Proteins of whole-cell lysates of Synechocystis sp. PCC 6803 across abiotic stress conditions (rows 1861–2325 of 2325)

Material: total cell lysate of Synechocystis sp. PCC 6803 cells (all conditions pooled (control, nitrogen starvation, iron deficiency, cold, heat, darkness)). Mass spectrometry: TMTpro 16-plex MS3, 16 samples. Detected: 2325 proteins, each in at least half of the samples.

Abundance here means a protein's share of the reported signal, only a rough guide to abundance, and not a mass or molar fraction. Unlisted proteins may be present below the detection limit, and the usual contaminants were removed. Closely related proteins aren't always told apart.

1861. unknown protein (sll1167)	20 ppm
1862. Sll1692 protein (sll1692)	20 ppm
1863. ATP-binding protein of ABC transporter (sll0484)	20 ppm
1864. Integral membrane protein of the ABC-type, Nat permease for neutral amino acids (sll0146)	20 ppm
1865. unknown protein (slr0386)	20 ppm
1866. Slr0065 protein (slr0065)	20 ppm
1867. similar to exopolysaccharide export protein (sll5052)	20 ppm
1868. Uncharacterized protein slr1298 (slr1298)	20 ppm
1869. hypothetical protein (ssr1552)	20 ppm
1870. unknown protein (ssl1533)	19 ppm
1871. Sll1150 protein (sll1150)	19 ppm
1872. Uncharacterized protein slr1152 (slr1152)	19 ppm
1873. similar to fibronectin binding protein (slr0880)	19 ppm
1874. hypothetical protein (ssl2064)	19 ppm
1875. Ribosomal RNA small subunit methyltransferase A (rsmA)	19 ppm
1876. hypothetical protein (ssr1238)	19 ppm
1877. Sll1477 protein (sll1477)	19 ppm
1878. hypothetical protein (ssr9004)	19 ppm
1879. Slr0592 protein (slr0592)	19 ppm
1880. unknown protein (sll0242)	19 ppm
1881. cysteine desulfurase (sll0704)	19 ppm
1882. unknown protein (sll1268)	19 ppm
1883. Sll1381 protein (sll1381)	19 ppm
1884. putative transposase (slr2095)	19 ppm
1885. Uncharacterized protein slr1353 (slr1353)	19 ppm
1886. iron-sulfur cluster binding protein homolog (slr2059)	19 ppm
1887. Sll0685 protein (sll0685)	19 ppm
1888. Alanine racemase (alr)	19 ppm
1889. Ribosome maturation factor RimM (rimM)	19 ppm
1890. Sll5081 protein (sll5081)	19 ppm
1891. Slr1142 protein (slr1142)	19 ppm
1892. Sll1186 protein (sll1186)	19 ppm
1893. probable glycosyltransferase (sll5050)	19 ppm
1894. unknown protein (slr1340)	19 ppm
1895. unknown protein (slr0341)	19 ppm
1896. probable glycosyltransferase (sll5057)	19 ppm
1897. Slr1815 protein (slr1815)	18 ppm
1898. Slr0459 protein (slr0459)	18 ppm
1899. Epoxyqueuosine reductase (queG)	18 ppm
1900. Deoxyguanosinetriphosphate triphosphohydrolase-like protein (sll0398)	18 ppm
1901. precorrin-6y C5, 15-methyltransferase (decarboxylating) (sll0099)	18 ppm
1902. Sll5067 protein (sll5067)	18 ppm
1903. unknown protein (slr1774)	18 ppm
1904. Slr2080 protein (slr2080)	18 ppm
1905. Circadian clock protein KaiC2 (kaiC2)	18 ppm
1906. succinyl-CoA synthetase alpha chain (sll1557)	18 ppm
1907. Thioredoxin-like protein slr0233 (slr0233)	18 ppm
1908. Slr6103 protein (slr6103)	18 ppm
1909. Sll0424 protein (sll0424)	18 ppm
1910. Prenyl transferase (preA)	18 ppm
1911. Sll0176 protein (sll0176)	18 ppm
1912. Slr1218 protein (slr1218)	18 ppm
1913. Sll0763 protein (sll0763)	18 ppm
1914. Hydrogenase maturation factor HypB (hypB)	18 ppm
1915. unknown protein (slr6016)	18 ppm
1916. Slr0882 protein (slr0882)	18 ppm
1917. Sll1193 protein (sll1193)	18 ppm
1918. Photosystem II reaction center protein Y (psbY)	18 ppm
1919. Sll1318 protein (sll1318)	18 ppm
1920. potassium channel (sll0993)	18 ppm
1921. probable glycosyltransferase (sll0380)	18 ppm
1922. Sll1573 protein (sll1573)	17 ppm
1923. Endoribonuclease YbeY (ybeY)	17 ppm
1924. salt-induced periplasmic protein (sll1507)	17 ppm
1925. probable oligopeptides ABC transporter permease protein (sll0312)	17 ppm
1926. Slr5024 protein (slr5024)	17 ppm
1927. cytochrome c oxidase subunit I (slr2082)	17 ppm
1928. Sll0888 protein (sll0888)	17 ppm
1929. DNA polymerase III delta subunit (slr0446)	17 ppm
1930. unknown protein (sll0426)	17 ppm
1931. Sll1618 protein (sll1618)	17 ppm
1932. Uncharacterized protein slr0903 (slr0903)	17 ppm
1933. Uncharacterized protein sll0514 (sll0514)	17 ppm
1934. Ssr1766 protein (ssr1766)	17 ppm
1935. Slr0755 protein (slr0755)	17 ppm
1936. Slr0238 protein (slr0238)	16 ppm
1937. unknown protein (slr1169)	16 ppm
1938. guanylyl cyclase (sll0646)	16 ppm
1939. 2-succinyl-5-enolpyruvyl-6-hydroxy-3-cyclohexene-1-carboxylate synthase (menD)	16 ppm
1940. 5-amino-6-(D-ribitylamino)uracil--L-tyrosine 4-hydroxyphenyl transferase (cofH)	16 ppm
1941. Sll0294 protein (sll0294)	16 ppm
1942. bacterioferritin comigratory protein (sll0221)	16 ppm
1943. Sll1138 protein (sll1138)	16 ppm
1944. Slr1081 protein (slr1081)	16 ppm
1945. MazG protein homolog (sll1005)	16 ppm
1946. Sll1469 protein (sll1469)	16 ppm
1947. Putative serine protease HtrA (htrA)	16 ppm
1948. Slr1052 protein (slr1052)	16 ppm
1949. Uncharacterized protein ssr3122 (ssr3122)	16 ppm
1950. Slr1820 protein (slr1820)	16 ppm
1951. Phosphate-specific transport system accessory protein PhoU homolog (phoU)	16 ppm
1952. unknown protein (sll1037)	16 ppm
1953. Sll0192 protein (sll0192)	16 ppm
1954. Slr1826 protein (slr1826)	16 ppm
1955. Uncharacterized protein slr1840 (slr1840)	16 ppm
1956. Sll7029 protein (sll7029)	16 ppm
1957. probable DNA methyltransferase (sll0729)	16 ppm
1958. Uncharacterized protein sll0925 (sll0925)	16 ppm
1959. unknown protein (sll0085)	16 ppm
1960. unknown protein (sll0508)	15 ppm
1961. Sll1886 protein (sll1886)	15 ppm
1962. unknown protein (sll1531)	15 ppm
1963. two-component sensor histidine kinase (sll1353)	15 ppm
1964. Sll0284 protein (sll0284)	15 ppm
1965. Sll1940 protein (sll1940)	15 ppm
1966. tRNA dimethylallyltransferase (miaA)	15 ppm
1967. Ssl3291 protein (ssl3291)	15 ppm
1968. Slr1413 protein (slr1413)	15 ppm
1969. Uncharacterized protein sll0944 (sll0944)	15 ppm
1970. unknown protein (slr0226)	15 ppm
1971. Sll7030 protein (sll7030)	15 ppm
1972. transcriptional regulatory protein MarR family (slr8026)	15 ppm
1973. ATP-binding protein of ABC transporter (slr1149)	15 ppm
1974. Slr0211 protein (slr0211)	15 ppm
1975. Cobalt-precorrin-8 methylmutase (cbiC)	15 ppm
1976. Slr1895 protein (slr1895)	15 ppm
1977. Slr1415 protein (slr1415)	14 ppm
1978. Sll0071 protein (sll0071)	14 ppm
1979. 7,8-didemethyl-8-hydroxy-5-deazariboflavin synthase (cofG)	14 ppm
1980. Slr0149 protein (slr0149)	14 ppm
1981. unknown protein (ssl8003)	14 ppm
1982. probable dioxygenase, Rieske iron-sulfur component (sll1869)	14 ppm
1983. ATP-binding protein of ABC transporter (slr0544)	14 ppm
1984. Slr1474 protein (slr1474)	14 ppm
1985. unknown protein (slr7010)	14 ppm
1986. 33 kDa chaperonin (hslO)	14 ppm
1987. Slr1462 protein (slr1462)	14 ppm
1988. Unidentified open reading frame (sll0296)	14 ppm
1989. unknown protein (slr6015)	14 ppm
1990. Slr7013 protein (slr7013)	14 ppm
1991. Slr1472 protein (slr1472)	14 ppm
1992. penicillin-binding protein (slr1710)	14 ppm
1993. Slr1287 protein (slr1287)	14 ppm
1994. Slr0607 protein (slr0607)	14 ppm
1995. high affinity sulfate transporter (slr1776)	14 ppm
1996. Sll1142 protein (sll1142)	14 ppm
1997. Sll0864 protein (sll0864)	14 ppm
1998. periplasmic protein, function unknown (sll0638)	14 ppm
1999. putative carboxypeptidase (sll0777)	14 ppm
2000. Ribosomal RNA small subunit methyltransferase E (rsmE)	14 ppm
2001. Putative tRNA (cytidine(34)-2'-O)-methyltransferase (slr0992)	14 ppm
2002. Sll1902 protein (sll1902)	13 ppm
2003. unknown protein (slr1869)	13 ppm
2004. unknown protein (slr0023)	13 ppm
2005. Slr0243 protein (slr0243)	13 ppm
2006. Phosphoheptose isomerase (gmhA)	13 ppm
2007. probable mercuric reductase (slr1849)	13 ppm
2008. probable UDP-N-acetyl-D-mannosaminuronic acid transferase (slr1271)	13 ppm
2009. mutator MutT protein (slr0920)	13 ppm
2010. unknown protein (sll0733)	13 ppm
2011. Uncharacterized protein sll1613 (sll1613)	13 ppm
2012. unknown protein (slr1778)	13 ppm
2013. probable phosphoglycerate mutase (slr1748)	13 ppm
2014. Ssl2717 protein (ssl2717)	13 ppm
2015. Sll1201 protein (sll1201)	13 ppm
2016. Circadian input-output histidine kinase CikA (cikA)	13 ppm
2017. Ssr1391 protein (ssr1391)	13 ppm
2018. hypothetical protein YCF22 (sll0751)	13 ppm
2019. Slr1083 protein (slr1083)	13 ppm
2020. putative transposase (sll0808)	13 ppm
2021. two-component sensor histidine kinase (slr0640)	13 ppm
2022. Protease 4 (sppA)	13 ppm
2023. unknown protein (slr6014)	12 ppm
2024. Molybdenum cofactor biosynthesis bifunctional protein (moaC/mobA)	12 ppm
2025. Nitrate import ATP-binding protein NrtD (nrtD)	12 ppm
2026. Sll0860 protein (sll0860)	12 ppm
2027. probable exonuclease (sll0021)	12 ppm
2028. unknown protein (sll1942)	12 ppm
2029. probable nuclease (slr6011)	12 ppm
2030. Chromosomal replication initiator protein DnaA (dnaA)	12 ppm
2031. sucrose-phosphate phosphatase (slr0953)	12 ppm
2032. similar to ankyrin (slr1109)	12 ppm
2033. Slr0254 protein (slr0254)	12 ppm
2034. cytosine deaminase (slr1237)	12 ppm
2035. Sll1123 protein (sll1123)	12 ppm
2036. Sll0157 protein (sll0157)	12 ppm
2037. ATP-binding protein of ABC transporter (slr0354)	12 ppm
2038. probable ATP-dependent protease (sll0195)	12 ppm
2039. Slr6100 protein (slr6100)	12 ppm
2040. putative endonuclease [encoded in trnfM-intron: 2791054 - 2791708] (slr0915)	12 ppm
2041. Slr1593 protein (slr1593)	12 ppm
2042. Sll0269 protein (sll0269)	12 ppm
2043. Ssl0242 protein (ssl0242)	12 ppm
2044. Slr0291 protein (slr0291)	12 ppm
2045. Ssl0788 protein (ssl0788)	12 ppm
2046. Slr0303 protein (slr0303)	12 ppm
2047. Uncharacterized protein slr0516 (slr0516)	12 ppm
2048. Sll0586 protein (sll0586)	12 ppm
2049. Thylakoid membrane protein slr0575 (slr0575)	12 ppm
2050. putative peptidase (slr0993)	11 ppm
2051. Uncharacterized RNA pseudouridine synthase slr0612 (slr0612)	11 ppm
2052. unknown protein (slr0666)	11 ppm
2053. Ribonuclease P protein component (rnpA)	11 ppm
2054. Nucleoside triphosphate pyrophosphatase (sll0905)	11 ppm
2055. Circadian clock protein KaiB2 (kaiB2)	11 ppm
2056. Uncharacterized glycosyltransferase sll0501 (sll0501)	11 ppm
2057. hypothetical protein YCF38 (sll0760)	11 ppm
2058. Slr0878 protein (slr0878)	11 ppm
2059. Sll2003 protein (sll2003)	11 ppm
2060. two-component sensor histidine kinase (slr0210)	11 ppm
2061. DNA polymerase III subunit delta (sll0544)	11 ppm
2062. Light-independent protochlorophyllide reductase subunit B (chlB)	11 ppm
2063. group 3 RNA polymerase sigma factor (slr1564)	11 ppm
2064. Sll1372 protein (sll1372)	11 ppm
2065. Slr0625 protein (slr0625)	11 ppm
2066. Sll1155 protein (sll1155)	11 ppm
2067. Slr0445 protein (slr0445)	11 ppm
2068. Sll0178 protein (sll0178)	11 ppm
2069. Uncharacterized membrane protein sll0875 (sll0875)	11 ppm
2070. unknown protein (slr0667)	11 ppm
2071. unknown protein (slr1383)	11 ppm
2072. unknown protein (sll1061)	11 ppm
2073. unknown protein (sll0263)	11 ppm
2074. cAMP binding membrane protein (slr0593)	11 ppm
2075. Sll0736 protein (sll0736)	11 ppm
2076. Sll0205 protein (sll0205)	10 ppm
2077. Slr1431 protein (slr1431)	10 ppm
2078. Thylakoid membrane protein ssl2009 (ssl2009)	10 ppm
2079. Sll1160 protein (sll1160)	10 ppm
2080. probable growth inhibitor, PemK-like protein (slr7041)	10 ppm
2081. Uncharacterized MscS family protein slr0639 (slr0639)	10 ppm
2082. unknown protein (sll0449)	10 ppm
2083. periplasmic substrate-binding protein of a TRAP-type permease that mediates sodium-dependent glutamate transport GtrC (sll1104)	10 ppm
2084. Ssr5106 protein (ssr5106)	10 ppm
2085. Uncharacterized N-acetyltransferase ycf52-like (sll0286)	10 ppm
2086. Slr0643 protein (slr0643)	10 ppm
2087. ATP-binding protein of ABC transporter (slr0615)	10 ppm
2088. Sll1995 protein (sll1995)	10 ppm
2089. transcriptional regulator (sll1957)	9.9 ppm
2090. tRNA N6-adenosine threonylcarbamoyltransferase (tsaD)	9.8 ppm
2091. Glutamyl-tRNA(Gln) amidotransferase subunit C (gatC)	9.7 ppm
2092. Ssl3549 protein (ssl3549)	9.7 ppm
2093. unknown protein (slr0112)	9.7 ppm
2094. unknown protein (slr0416)	9.6 ppm
2095. unknown protein (slr1403)	9.6 ppm
2096. Sll0564 protein (sll0564)	9.6 ppm
2097. unknown protein (ssl1464)	9.6 ppm
2098. Slr1306 protein (slr1306)	9.5 ppm
2099. Slr1425 protein (slr1425)	9.5 ppm
2100. probable D-alanyl-D-alanine carboxypeptidase (slr0804)	9.3 ppm
2101. NAD(P)H-quinone oxidoreductase chain 4-1 (ndhD1)	9.3 ppm
2102. similar to potassium channel protein (slr5078)	9.3 ppm
2103. unknown protein (slr1033)	9.3 ppm
2104. unknown protein (slr1798)	9.2 ppm
2105. Slr2052 protein (slr2052)	9 ppm
2106. unknown protein (sll1527)	8.9 ppm
2107. unknown protein (sll1429)	8.9 ppm
2108. two-component response regulator NarL subfamily (sll0485)	8.9 ppm
2109. SOS mutagenesis and repair, UmuC protein homolog (sll5122)	8.9 ppm
2110. Sll1355 protein (sll1355)	8.9 ppm
2111. Osmoprotective compounds-binding protein GgtB (ggtB)	8.8 ppm
2112. Sll1505 protein (sll1505)	8.8 ppm
2113. bifunctional cobalamin biosynthesis protein CobP (slr0216)	8.8 ppm
2114. Uncharacterized protein slr0889 (slr0889)	8.7 ppm
2115. unknown protein (slr0408)	8.7 ppm
2116. Slr0285 protein (slr0285)	8.6 ppm
2117. DNA primase (dnaG)	8.5 ppm
2118. Thylakoid-associated protein sll1697 (sll1697)	8.5 ppm
2119. unknown protein (slr6013)	8.4 ppm
2120. Sll1921 protein (sll1921)	8.4 ppm
2121. two-component transcription regulator OmpR subfamily (slr1584)	8.4 ppm
2122. probable glycosyltransferase (slr2126)	8.3 ppm
2123. Slr1478 protein (slr1478)	8.2 ppm
2124. UPF0026 protein slr1464 (slr1464)	8.1 ppm
2125. DNA repair protein RadA (radA)	8 ppm
2126. unknown protein (slr1079)	8 ppm
2127. Slr0438 protein (slr0438)	7.9 ppm
2128. Osmoprotective compounds uptake permease protein GgtD (ggtD)	7.8 ppm
2129. ATP-dependent DNA helicase RecQ (recQ)	7.8 ppm
2130. Sll5076 protein (sll5076)	7.7 ppm
2131. ATP-binding protein of ABC transporter (sll1001)	7.7 ppm
2132. Uncharacterized protein slr1300 (slr1300)	7.6 ppm
2133. Phosphate import ATP-binding protein PstB 2 (pstB2)	7.6 ppm
2134. unknown protein (sll0252)	7.6 ppm
2135. Sll1447 protein (sll1447)	7.4 ppm
2136. unknown protein (sll0309)	7.4 ppm
2137. Slr0845 protein (slr0845)	7.4 ppm
2138. ABC transporter ATP-binding protein (slr1651)	7.3 ppm
2139. Ssr0657 protein (ssr0657)	7.3 ppm
2140. nitrilase (sll0784)	7.3 ppm
2141. unknown protein (ssr1853)	7.2 ppm
2142. Slr1692 protein (slr1692)	7.1 ppm
2143. Slr0144 protein (slr0144)	7.1 ppm
2144. unknown protein (slr1863)	7.1 ppm
2145. Guanidine hydrolase-activating protein B (ghaB)	7 ppm
2146. 44.5 kD bacteriochlorophyll synthase subunit (sll1906)	7 ppm
2147. ATP synthase subunit a (atpB)	7 ppm
2148. Glutamate racemase (murI)	7 ppm
2149. Slr1094 protein (slr1094)	6.9 ppm
2150. probable glycosyltransferase (slr5056)	6.9 ppm
2151. unknown protein (sll0590)	6.9 ppm
2152. Probable signal peptidase I-1 (lepB1)	6.9 ppm
2153. Sll0549 protein (sll0549)	6.9 ppm
2154. unknown protein (sll0008)	6.9 ppm
2155. Slr0373 protein (slr0373)	6.9 ppm
2156. Slr0770 protein (slr0770)	6.8 ppm
2157. Putative ammonium transporter sll0537 (sll0537)	6.7 ppm
2158. two-component response regulator OmpR subfamily (sll0789)	6.7 ppm
2159. UPF0754 thylakoid membrane protein sll0412 (sll0412)	6.7 ppm
2160. Holliday junction branch migration complex subunit RuvB (ruvB)	6.7 ppm
2161. Slr1260 protein (slr1260)	6.6 ppm
2162. Sll0565 protein (sll0565)	6.6 ppm
2163. Bifunctional NMN adenylyltransferase/Nudix hydrolase (slr0787)	6.6 ppm
2164. Glucosyl-3-phosphoglycerate synthase (slr2120)	6.6 ppm
2165. Monocomponent sodium-dependent glutamate permease GltS (slr1145)	6.6 ppm
2166. Uncharacterized protein slr1851 (slr1851)	6.6 ppm
2167. Slr1568 protein (slr1568)	6.5 ppm
2168. unknown protein (sll1333)	6.5 ppm
2169. unknown protein (sll0779)	6.5 ppm
2170. two-component response regulator OmpR subfamily (slr0081)	6.4 ppm
2171. Slr1429 protein (slr1429)	6.4 ppm
2172. probable molybdopterin (ssr1527)	6.3 ppm
2173. unknown protein (sll1764)	6.3 ppm
2174. unknown protein (sll0563)	6.3 ppm
2175. Probable ribosomal RNA small subunit methyltransferase B (rsmB)	6.3 ppm
2176. Slr1915 protein (slr1915)	6.3 ppm
2177. Cytochrome c biogenesis protein CcsA (ccsA)	6.2 ppm
2178. 4Fe-4S type iron-sulfur protein (sll0662)	6.2 ppm
2179. type 2 NADH dehydrogenase (slr0851)	6.1 ppm
2180. unknown protein (slr0358)	6.1 ppm
2181. two-component system response regulator OmpR subfamily (sll1330)	6.1 ppm
2182. hypothetical protein (ssl1328)	6.1 ppm
2183. Slr1591 protein (slr1591)	6.1 ppm
2184. probable glycosyltransferase (sll1723)	6.1 ppm
2185. Slr2127 protein (slr2127)	6 ppm
2186. DNA replication and repair protein RecF (recF)	6 ppm
2187. Histidinol dehydrogenase homolog (slr0682)	6 ppm
2188. plasmid stability protein (sll7003)	5.9 ppm
2189. Sll0088 protein (sll0088)	5.8 ppm
2190. Uncharacterized symporter sll1374 (sll1374)	5.8 ppm
2191. Slr0359 protein (slr0359)	5.8 ppm
2192. unknown protein (sll1236)	5.7 ppm
2193. DNA mismatch repair protein MutL (mutL)	5.7 ppm
2194. unknown protein (slr0617)	5.6 ppm
2195. Sll1251 protein (sll1251)	5.6 ppm
2196. Slr1664 protein (slr1664)	5.5 ppm
2197. Slr1977 protein (slr1977)	5.5 ppm
2198. unknown protein (slr1636)	5.5 ppm
2199. two-component sensor histidine kinase (slr6041)	5.4 ppm
2200. Sll0198 protein (sll0198)	5.4 ppm
2201. type 4 pilin-like protein (slr1928)	5.3 ppm
2202. Slr1660 protein (slr1660)	5.3 ppm
2203. two-component response regulator NarL subfamily (sll1592)	5.2 ppm
2204. unknown protein (slr0668)	5.2 ppm
2205. Slr0686 protein (slr0686)	5.2 ppm
2206. probable glycosyltransferase (sll5043)	5.1 ppm
2207. Slr1495 protein (slr1495)	5.1 ppm
2208. Sll0676 protein (sll0676)	5 ppm
2209. processing protease (sll2008)	5 ppm
2210. similar to sodium/glucose cotransporter (sll1087)	4.9 ppm
2211. unknown protein (sll0406)	4.9 ppm
2212. transcriptional regulator (slr0895)	4.8 ppm
2213. Probable nicotinate-nucleotide adenylyltransferase (nadD)	4.8 ppm
2214. tRNA uridine(34) hydroxylase (trhO)	4.7 ppm
2215. Sll0183 protein (sll0183)	4.7 ppm
2216. unknown protein (slr0727)	4.7 ppm
2217. two-component response regulator PatA subfamily (slr1594)	4.6 ppm
2218. Slr0388 protein (slr0388)	4.4 ppm
2219. unknown protein (slr1436)	4.4 ppm
2220. Uncharacterized WD repeat-containing protein slr0143 (slr0143)	4.4 ppm
2221. unknown protein (slr1232)	4.4 ppm
2222. probable N-acetylmuramoyl-L-alanine amidase (slr1910)	4.3 ppm
2223. Uncharacterized protein slr1290 (slr1290)	4.3 ppm
2224. unknown protein (slr0881)	4.3 ppm
2225. cAMP receptor protein sycrp1 homolog (sll1924)	4.3 ppm
2226. unknown protein (slr2115)	4.2 ppm
2227. processing protease (sll0055)	4.2 ppm
2228. Slr2003 protein (slr2003)	4.2 ppm
2229. unknown protein (slr1567)	4.2 ppm
2230. serine/threonine protein kinase (slr0152)	4.2 ppm
2231. Phosphoglucosamine mutase (glmM)	4.1 ppm
2232. Slr7059 protein (slr7059)	4.1 ppm
2233. oxidoreductase, aldo/keto reductase family (slr1520)	4.1 ppm
2234. NADH dehydrogenase subunit 5 (involved in low CO2-inducible, high affinity CO2 uptake) (sll1732)	4.1 ppm
2235. hypothetical protein (ssl0258)	4.1 ppm
2236. Sll1606 protein (sll1606)	4 ppm
2237. unknown protein (ssl2814)	4 ppm
2238. molybdate-binding periplasmic protein (sll0738)	3.9 ppm
2239. unknown protein (slr0334)	3.9 ppm
2240. Sll0871 protein (sll0871)	3.9 ppm
2241. hypothetical protein (ssr2066)	3.9 ppm
2242. unknown protein (slr0069)	3.8 ppm
2243. Slr0655 protein (slr0655)	3.8 ppm
2244. Sll0983 protein (sll0983)	3.7 ppm
2245. Ssr2551 protein (ssr2551)	3.7 ppm
2246. Uncharacterized RNA pseudouridine synthase slr1592 (slr1592)	3.7 ppm
2247. probable chloride channel protein (sll1864)	3.7 ppm
2248. putative esterase (sll0992)	3.5 ppm
2249. Thylakoid membrane protein ssr2422 (ssr2422)	3.5 ppm
2250. Slr1535 protein (slr1535)	3.5 ppm
2251. unknown protein (slr0458)	3.5 ppm
2252. Protoporphyrinogen IX oxidase (hemJ)	3.4 ppm
2253. replication protein A (slr9101)	3.4 ppm
2254. Sll1934 protein (sll1934)	3.4 ppm
2255. cobalt-dependent transcriptional regulator (sll0794)	3.4 ppm
2256. unknown protein (slr0103)	3.3 ppm
2257. histidinol-phosphate aminotransferase (sll1713)	3.3 ppm
2258. Slr5101 protein (slr5101)	3.2 ppm
2259. iron(III)-transport ATP-binding protein (sll1878)	3.2 ppm
2260. 23S rRNA-specific endonuclease VapC20 (sll1715)	3.2 ppm
2261. unknown protein (sll7009)	3.2 ppm
2262. unknown protein (sll7063)	3.2 ppm
2263. Tic20 family protein (sll1737)	3.2 ppm
2264. type 4 pilin-like protein (slr1929)	3.2 ppm
2265. Anthranilate synthase component I-like protein (trpE2)	3.1 ppm
2266. cell death suppressor protein Lls1 homolog (slr1747)	3 ppm
2267. Slr0680 protein (slr0680)	3 ppm
2268. Urease accessory protein UreF (ureF)	3 ppm
2269. two-component sensor histidine kinase (sll1003)	2.9 ppm
2270. Slr1946 protein (slr1946)	2.9 ppm
2271. unknown protein (sll0547)	2.9 ppm
2272. Slr1687 protein (slr1687)	2.8 ppm
2273. unknown protein (sll0384)	2.7 ppm
2274. Slr0589 protein (slr0589)	2.6 ppm
2275. NADPH-dependent quinone reductase ArsH (arsH)	2.5 ppm
2276. tRNA(Ile)-lysidine synthase (tilS)	2.5 ppm
2277. Uncharacterized protein slr0273 (slr0273)	2.4 ppm
2278. chorismate mutase (sll0109)	2.4 ppm
2279. Slr0263 protein (slr0263)	2.4 ppm
2280. membrane subunit of a Ktr-like ion transport system (slr1509)	2.4 ppm
2281. Uncharacterized oxidoreductase slr1167 (slr1167)	2.3 ppm
2282. Slr1440 protein (slr1440)	2.3 ppm
2283. Uncharacterized protein slr2042 (slr2042)	2.3 ppm
2284. Slr0630 protein (slr0630)	2.3 ppm
2285. Sll5097 protein (sll5097)	2.2 ppm
2286. ABC transport system permease protein (sll1081)	2.2 ppm
2287. unknown protein (sll5083)	2.2 ppm
2288. Heme oxygenase 2 (pbsA2)	2.1 ppm
2289. cytosine-specific methyltransferase(5-CGATCG-3) (slr0214)	2.1 ppm
2290. UPF0014 membrane protein slr1647 (slr1647)	2.1 ppm
2291. permease protein of sugar ABC transporter (slr1202)	2 ppm
2292. CP12 polypeptide (ssl3364)	2 ppm
2293. unknown protein (slr0294)	2 ppm
2294. Uncharacterized protein sll0787 (sll0787)	1.9 ppm
2295. Uncharacterized protein sll1119 (sll1119)	1.9 ppm
2296. Slr1690 protein (slr1690)	1.8 ppm
2297. Sll1442 protein (sll1442)	1.7 ppm
2298. unknown protein (sll0980)	1.7 ppm
2299. Ssl0312 protein (ssl0312)	1.7 ppm
2300. unknown protein (sll1858)	1.6 ppm
2301. unknown protein (slr1187)	1.6 ppm
2302. unknown protein (sll1882)	1.6 ppm
2303. unknown protein (sll0376)	1.6 ppm
2304. Large ribosomal subunit protein bL34 (rpmH)	1.6 ppm
2305. unknown protein (sll0552)	1.6 ppm
2306. riboflavin synthase alpha chain (sll0300)	1.5 ppm
2307. Putative pre-16S rRNA nuclease (sll1547)	1.5 ppm
2308. Slr7023 protein (slr7023)	1.4 ppm
2309. Slr1307 protein (slr1307)	1.4 ppm
2310. unknown protein (sll1352)	1.3 ppm
2311. sn-1 stearoyl-lipid 9-desaturase (desC)	1.1 ppm
2312. Ssr3189 protein (ssr3189)	1.1 ppm
2313. unknown protein (sll1040)	0.98 ppm
2314. Sll5026 protein (sll5026)	0.89 ppm
2315. Sll0812 protein (sll0812)	0.84 ppm
2316. unknown protein (sll0943)	0.83 ppm
2317. Slr0957 protein (slr0957)	0.7 ppm
2318. Cobalt-precorrin-6A reductase (cbiJ)	0.66 ppm
2319. Slr0292 protein (slr0292)	0.59 ppm
2320. unknown protein (sll1761)	0.55 ppm
2321. unknown protein (sll1344)	0.53 ppm
2322. Phosphoribosylformylglycinamidine synthase subunit PurS (purS)	0.26 ppm
2323. Slr7025 protein (slr7025)	0.15 ppm, detected in 15 of 16
2324. pilin polypeptide PilA2 (sll1695)	0.14 ppm, detected in 14 of 16
2325. unknown protein (slr0579)	0.11 ppm, detected in 11 of 16